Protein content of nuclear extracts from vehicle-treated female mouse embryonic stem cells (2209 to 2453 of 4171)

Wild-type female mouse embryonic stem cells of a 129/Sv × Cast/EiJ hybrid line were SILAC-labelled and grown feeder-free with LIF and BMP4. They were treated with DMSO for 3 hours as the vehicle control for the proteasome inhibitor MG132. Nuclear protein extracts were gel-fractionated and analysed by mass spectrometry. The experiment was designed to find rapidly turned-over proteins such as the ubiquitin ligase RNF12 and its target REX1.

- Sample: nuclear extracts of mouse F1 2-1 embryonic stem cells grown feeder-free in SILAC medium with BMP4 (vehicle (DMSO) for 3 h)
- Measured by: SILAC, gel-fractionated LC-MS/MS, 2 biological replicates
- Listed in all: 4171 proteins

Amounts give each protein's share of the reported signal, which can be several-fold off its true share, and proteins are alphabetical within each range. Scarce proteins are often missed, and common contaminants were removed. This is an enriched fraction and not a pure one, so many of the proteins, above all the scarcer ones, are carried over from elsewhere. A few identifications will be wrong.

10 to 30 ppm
- RIKEN cDNA 2410002F23 gene (2410002F23Rik)
- Acetoacetyl-CoA synthetase (Aacs)
- Actin-related protein 5 (Actr5)
- Double-stranded RNA-specific adenosine deaminase (Adar)
- Adipose-secreted signaling protein (Adissp)
- ADP-ribosylhydrolase ARH3 (Adprs)
- Arf-GAP domain and FG repeat-containing protein 1 (Agfg1)
- Ahnak2
- Anaphase-promoting complex subunit 2 (Anapc2)
- Annexin A4 (Anxa4)
- Methylthioribulose-1-phosphate dehydratase (Apip)
- Arfaptin-1 (Arfip1)
- AT-rich interactive domain-containing protein 3B (Arid3b)
- AT-rich interactive domain-containing protein 4A (Arid4a)
- ADP-ribosylation factor-like protein 8B (Arl8b)
- Activating signal cointegrator 1 complex subunit 3 (Ascc3)
- Histone chaperone ASF1A (Asf1a)
- Autophagy-related protein 2 homolog B (Atg2b)
- Renin receptor (Atp6ap2)
- Expressed sequence AU018091 (AU018091)
- Aurora kinase C (Aurkc)
- 2-oxoisovalerate dehydrogenase subunit alpha, mitochondrial (Bckdha)
- Breast cancer type 1 susceptibility protein homolog (Brca1)
- BRO1 domain-containing protein BROX (Brox)
- Carnosine N-methyltransferase (Carnmt1)
- Copper chaperone for superoxide dismutase (Ccs)
- Translation initiation factor eIF2 assembly protein (Cdc123)
- CDKN2AIP N-terminal-like protein (Cdkn2aipnl)
- Kinesin-like protein (Cenpe)
- Coiled-coil-helix-coiled-coil-helix domain containing 10 (Chchd10)
- Rab proteins geranylgeranyltransferase component A 1 (Chm)
- Charged multivesicular body protein 3 (Chmp3)
- Protein CIP2A (Cip2a)
- CLIP-associating protein 1 (Clasp1)
- CLIP-associating protein 2 (Clasp2)
- Dual specificity protein kinase CLK3 (Clk3)
- Clathrin light chain A (Clta)
- CCR4-NOT transcription complex subunit 10 (Cnot10)
- CCR4-NOT transcription complex subunit 7 (Cnot7)
- Conserved oligomeric Golgi complex subunit 4 (Cog4)
- Collagen, type VI, alpha 3 (Col6a3)
- COMM domain-containing protein 7 (Commd7)
- COMM domain-containing protein 9 (Commd9)
- Cytochrome c oxidase subunit 6B1 (Cox6b1)
- Copine-3 (Cpne3)
- Oxygen-dependent coproporphyrinogen-III oxidase, mitochondrial (Cpox)
- Cysteine sulfinic acid decarboxylase (Csad)
- Casein kinase I isoform epsilon (Csnk1e)
- Cysteine and glycine-rich protein 2 (Csrp2)
- CTP synthase 2 (Ctps2)
- Procathepsin L (Ctsl)
- Putative ATP-dependent RNA helicase Pl10 (D1Pas1)
- Drebrin-like protein (Dbnl)
- Lipoamide acyltransferase component of branched-chain alpha-keto acid dehydrogenase complex, mitochondrial (Dbt)
- Dolichyl-diphosphooligosaccharide--protein glycosyltransferase 48 kDa subunit (Ddost)
- Probable ATP-dependent RNA helicase DDX41 (Ddx41)
- Developmental pluripotency-associated protein 4 (Dppa4)
- Ribonuclease 3 (Drosha)
- EF-hand domain-containing protein D2 (Efhd2)
- Elongation factor-like GTPase 1 (Efl1)
- Histone acetyltransferase p300 (Ep300)
- Junctional adhesion molecule A (F11r)
- FAT atypical cadherin 1 (Fat1)
- F-box only protein 15 (Fbxo15)
- Fucose mutarotase (Fuom)
- Glutamine amidotransferase-like class 1 domain-containing protein 3, mitochondrial (Gatd3)
- Glutaryl-CoA dehydrogenase, mitochondrial (Gcdh)
- Gem-associated protein 6 (Gemin6)
- Gem-associated protein 7 (Gemin7)
- ADP-ribosylation factor-binding protein GGA2 (Gga2)
- DNA replication complex GINS protein PSF3 (Gins3)
- DNA replication complex GINS protein SLD5 (Gins4)
- ARF GTPase-activating protein GIT1 (Git1)
- Glutaredoxin-related protein 5, mitochondrial (Glrx5)
- Golgi phosphoprotein 3-like (Golph3l)
- Glycerol-3-phosphate dehydrogenase 1-like protein (Gpd1l)
- General transcription factor 3C polypeptide 2 (Gtf3c2)
- HAUS augmin-like complex subunit 2 (Haus2)
- Haloacid dehalogenase-like hydrolase domain-containing 5 (Hdhd5)
- HEAT repeat-containing protein 5B (Heatr5b)
- Protein Hikeshi (Hikeshi)
- Abasic site processing protein HMCES (Hmces)
- High mobility group protein HMGI-C (Hmga2)
- Very-long-chain 3-oxoacyl-CoA reductase (Hsd17b12)
- Peroxisomal multifunctional enzyme type 2 (Hsd17b4)
- Gamma-interferon-inducible lysosomal thiol reductase (Ifi30)
- Integrator complex subunit 12 (Ints12)
- Integrator complex subunit 13 (IntS13)
- Integrator complex subunit 5 (Ints5)
- KN motif and ankyrin repeat domain-containing protein 2 (Kank2)
- Histone acetyltransferase KAT6B (Kat6b)
- Lysine-specific demethylase 3A (Kdm3a)
- Kinesin-like protein KIF1B (Kif1b)
- Krueppel-like factor 16 (Klf16)
- Lethal(3)malignant brain tumor-like protein 2 (L3mbtl2)
- EKC/KEOPS complex subunit Lage3 (Lage3)
- Ragulator complex protein LAMTOR1 (Lamtor1)
- Delta(14)-sterol reductase LBR (Lbr)
- Leucine carboxyl methyltransferase 1 (Lcmt1)
- Protein lin-7 homolog C (Lin7c)
- Vesicular integral-membrane protein VIP36 (Lman2)
- LIM domain only 7 (Lmo7)
- Low-density lipoprotein receptor-related protein 1B (Lrp1b)
- Alpha-2-macroglobulin receptor-associated protein (Lrpap1)
- Mitochondrial assembly of ribosomal large subunit protein 1 (Malsu1)
- Dual specificity mitogen-activated protein kinase kinase 3 (Map2k3)
- MARCKS-related protein (Marcksl1)
- Myc-associated zinc finger protein (Maz)
- Methylcrotonoyl-CoA carboxylase beta chain, mitochondrial (Mccc2)
- Induced myeloid leukemia cell differentiation protein Mcl-1 homolog (Mcl1)
- MAPK regulated corepressor interacting protein 2 (Mcrip2)
- Enoyl-[acyl-carrier-protein] reductase, mitochondrial (Mecr)
- Mediator of RNA polymerase II transcription subunit 23 (Med23)
- Mediator of RNA polymerase II transcription subunit 25 (Med25)
- Mediator of RNA polymerase II transcription subunit 8 (Med8)
- Protein MEMO1 (Memo1)
- Menin (Men1)
- Lactadherin (Mfge8)
- Multiple inositol polyphosphate phosphatase 1 (Minpp1)
- E3 ubiquitin-protein ligase makorin-1 (Mkrn1/Mkrn3)
- Meiotic nuclear division protein 1 homolog (Mnd1)
- MRG/MORF4L-binding protein (Mrgbp)
- Large ribosomal subunit protein mL46 (Mrpl46)
- Small ribosomal subunit protein mS23 (Mrps23)
- Ribosome-recycling factor, mitochondrial (Mrrf)
- Microtubule cross-linking factor 1 (Mtcl1)
- c-Myc-binding protein (Mycbp)
- Myoferlin (Myof)
- Mitotic-spindle organizing protein 2 (Mzt2)
- Homeobox protein NANOG (Nanog)
- Nuclear cap-binding protein subunit 2 (Ncbp2)
- Protein NDRG2 (Ndrg2)
- Negative elongation factor D (Nelfcd)
- Nuclear factor related to kappa-B-binding protein (Nfrkb)
- Protein NipSnap homolog 2 (Nipsnap2)
- 60S ribosomal export protein NMD3 (Nmd3)
- Nuclear receptor 2C2-associated protein (Nr2c2ap)
- Non-structural maintenance of chromosomes element 3 homolog (Nsmce3)
- Non-structural maintenance of chromosomes element 4 (Nsmce4a)
- Iron-sulfur cluster transfer protein NUBPL (Nubpl)
- Oxidized purine nucleoside triphosphate hydrolase (Nudt1)
- Bis(5'-nucleosyl)-tetraphosphatase [asymmetrical] (Nudt2)
- Poly [ADP-ribose] polymerase 2 (Parp2)
- Beta-parvin (Parvb)
- Polycomb group RING finger protein 6 (Pcgf6)
- Pericentriolar material 1 protein (Pcm1)
- PDZ domain-containing protein 11 (Pdzd11)
- Polyhomeotic-like protein 1 (Phc1)
- Phospholipase A and acyltransferase 3 (Plaat3)
- PNMA family member 6E (Pnma6e)
- Protein O-glucosyltransferase 2 (Poglut2)
- DNA-directed RNA polymerase (Polr3a)
- DNA-directed RNA polymerase III subunit RPC2 (Polr3b)
- Peptidyl-prolyl cis-trans isomerase-like 3 (Ppil3)
- Protein phosphatase 1F (Ppm1f)
- Palmitoyl-protein thioesterase 1 (Ppt1)
- Pre-mRNA-splicing factor 38A (Prpf38a)
- Homologous-pairing protein 2 homolog (Psmc3ip)
- 26S proteasome non-ATPase regulatory subunit 10 (Psmd10)
- Proteasome inhibitor PI31 subunit (Psmf1)
- Proteasome assembly chaperone 2 (Psmg2)
- Small ribosomal subunit protein mS39 (Ptcd3)
- Pyrroline-5-carboxylate reductase 1, mitochondrial (Pycr1)
- Ras-related protein Rab-18 (Rab18)
- Ras-related protein Rab-1B (Rab1b)
- Rab3 GTPase-activating protein non-catalytic subunit (Rab3gap2)
- Ras-related protein Rab-4A (Rab4a)
- Rac GTPase-activating protein 1 (Racgap1)
- Double-strand-break repair protein rad21 homolog (Rad21)
- Ral GTPase-activating protein subunit alpha-1 (Ralgapa1)
- Ran-binding protein 3 (Ranbp3)
- Ran-binding protein 9 (Ranbp9)
- RNA-binding protein 34 (Rbm34)
- RNA-binding protein 5 (Rbm5)
- RNA-binding protein 7 (Rbm7)
- E3 ubiquitin-protein ligase RBX1 (Rbx1)
- Oligoribonuclease, mitochondrial (Rexo2)
- DNA-binding protein RFX2 (Rfx2)
- E3 ubiquitin-protein ligase RNF114 (Rnf114)
- E3 ubiquitin-protein ligase BRE1A (Rnf20)
- Rho-associated protein kinase 2 (Rock2)
- Ribosome production factor 2 homolog (Rpf2)
- RNA 3'-terminal phosphate cyclase (RtcA)
- Replication termination factor 2 (Rtf2)
- RWD domain-containing protein 1 (Rwdd1)
- Histone deacetylase complex subunit SAP130 (Sap130)
- SR-related CTD-associated factor 11 (Scaf11)
- SR-related and CTD-associated factor 8 (Scaf8)
- SEC23-interacting protein (Sec23ip)
- Protein transport protein Sec61 subunit alpha isoform 1 (Sec61a1)
- Nucleoporin SEH1 (Seh1l)
- Histone-lysine N-methyltransferase SETDB1 (Setdb1)
- Splicing factor 3B subunit 5 (Sf3b5)
- Endophilin-A2 (Sh3gl1)
- Leucine-rich repeat protein SHOC-2 (Shoc2)
- E3 ubiquitin-protein ligase SHPRH (Shprh)
- Solute carrier family 12 member 7 (Slc12a7)
- ADP/ATP translocase 1 (Slc25a4)
- Equilibrative nucleoside transporter 1 (Slc29a1)
- High affinity cationic amino acid transporter 1 (Slc7a1)
- SWI/SNF-related matrix-associated actin-dependent regulator of chromatin subfamily D member 2 (Smarcd2)
- U4/U6.U5 small nuclear ribonucleoprotein 27 kDa protein (Snrnp27)
- Msx2-interacting protein (Spen)
- Translocon-associated protein subunit delta (Ssr4)
- Signal transducer and activator of transcription 3 (Stat3)
- SURP and G-patch domain-containing protein 1 (Sugp1)
- Surfeit locus protein 6 (Surf6)
- Transcription initiation factor TFIID subunit 8 (Taf8)
- F-box-like/WD repeat-containing protein TBL1X (Tbl1x)
- Tyrosyl-DNA phosphodiesterase 2 (Tdp2)
- Testis-expressed protein 30 (Tex30)
- TFG protein (Tfg)
- Treslin (Ticrr)
- Transmembrane emp24 domain-containing protein 9 (Tmed9)
- Mitochondrial import receptor subunit TOM22 homolog (Tomm22)
- Thiopurine S-methyltransferase (Tpmt)
- EKC/KEOPS complex subunit Tprkb (Tprkb)
- Trafficking protein particle complex 8 (Trappc8)
- Tetratricopeptide repeat protein 27 (Ttc27)
- Thioredoxin, mitochondrial (Txn2)
- UDP-N-acetylhexosamine pyrophosphorylase (Uap1)
- Ubiquitin-conjugating enzyme E2 G1 (Ube2g1)
- Ubiquitin-like protein 7 (Ubl7)
- Ubiquitin-like domain-containing CTD phosphatase 1 (Ublcp1)
- E3 ubiquitin-protein ligase UBR3 (Ubr3)
- UBX domain-containing protein 7 (Ubxn7)
- Protein unc-119 homolog B (Unc119b)
- Upstream stimulatory factor 1 (Usf1)
- Ubiquitin carboxyl-terminal hydrolase 26 (Usp26)
- Ubiquitin carboxyl-terminal hydrolase 3 (Usp3)
- U3 small nucleolar RNA-associated protein 6 homolog (Utp6)
- Utrophin (Utrn)
- Vacuolar protein sorting-associated protein 28 homolog (Vps28)
- WD repeat-containing protein 26 (Wdr26)
- WD repeat-containing protein 76 (Wdr76)
- Serine/threonine-protein kinase WNK1 (Wnk1)
- Zinc finger and BTB domain-containing protein 14 (Zbtb14)
- Zinc finger and BTB domain-containing protein 44 (Zbtb44)
- Zinc finger protein 268 (Zfp268)
- Zinc finger protein 42 (Zfp42)
- Zinc finger MYM-type protein 3 (Zmym3)
- Zinc finger protein 219 (Znf219)
- Cytoplasmic 60S subunit biogenesis factor ZNF622 (Znf622)
- Zinc finger protein 706 (Znf706)
- Protein ZNRD2 (Znrd2)